Nucleolar GTP-binding protein 2 (Gnl2), Rattus norvegicus

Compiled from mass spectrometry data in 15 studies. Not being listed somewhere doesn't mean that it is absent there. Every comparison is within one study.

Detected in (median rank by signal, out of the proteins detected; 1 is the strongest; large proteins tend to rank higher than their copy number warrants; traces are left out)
• heart primordium | rank 1000 of 7200 (1 study)
• R28 cells | rank 1000 of 4200 (1 study)
• skeletal muscle | rank 950 of 3400 (1 study)
• primitive heart tube | rank 1900 of 7100 (1 study)
• INS-1 cells | rank 1800 of 5000 (1 study)
• spermatocytes | rank 1700 of 4300 (1 study)
• spermatids | rank 1900 of 4200 (1 study)
• astrocytes | rank 2300 of 3700 (1 study)
• NR8383 cells | rank 3000 of 6000 (1 study)
• Sertoli cells | rank 2600 of 4400 (1 study)
• INS-1E cells | rank 4000 of 10000 (1 study)
• bone marrow mesenchymal stromal cells | rank 3400 of 7300 (1 study)
• testis | rank 3200 of 5600 (1 study)
• neurointermediate lobe of pituitary | rank 4100 of 7300 (2 studies, 3900 to 4300)
• glomerulus | rank 4200 of 6200 (1 study)
• heart | rank 4500 of 6700 (1 study)

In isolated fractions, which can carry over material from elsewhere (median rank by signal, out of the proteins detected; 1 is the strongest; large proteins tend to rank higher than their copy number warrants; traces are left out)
• INS-1E cells, nucleus | rank 920 of 9300 (1 study)

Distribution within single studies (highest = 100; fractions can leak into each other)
• skeletal muscle 100, testis 9, lung 4
• fractions of INS-1E cells: nucleus 100, whole 9, membranes 9, cytoplasm 3

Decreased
• membrane-enriched fraction of rat L6 myoblast cell line differentiated into myotubes; 3 days of differentiation vs undifferentiated myoblasts: 1.5x (n=3)
• membrane-enriched fraction of rat L6 myoblast cell line differentiated into myotubes; 7-day myotubes vs undifferentiated myoblasts: 1.7x (n=3)

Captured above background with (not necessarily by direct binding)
• streptavidin pull-downs of biotinylated proteins from neonatal rat ventricular cardiomyocytes expressing BioID2; Cypher-BioID2 pull-down vs BioID2 alone: 4.3x (n=3)

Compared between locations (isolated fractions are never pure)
• Rattus norvegicus INS-1E cells; cytoplasm vs total lysate: 3.5x lower (n=3)
• Rattus norvegicus INS-1E cells; nucleus vs total lysate: 11x higher (n=3)